Title: Mus musculus Capsl Calcyphosin-like protein

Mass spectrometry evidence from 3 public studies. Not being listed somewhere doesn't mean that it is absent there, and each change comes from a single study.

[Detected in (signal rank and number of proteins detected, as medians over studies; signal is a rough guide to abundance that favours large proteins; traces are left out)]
alveolar type 2 cells — rank 2200 of 3700 (1 study)
lung — rank 6700 of 9700 (1 study)

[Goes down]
Myc knockout vs control — splenic follicular B cells from mice, sorted and activated in culture with anti-IgM and IL-4 for 24 h — quantified only in Control (n=3)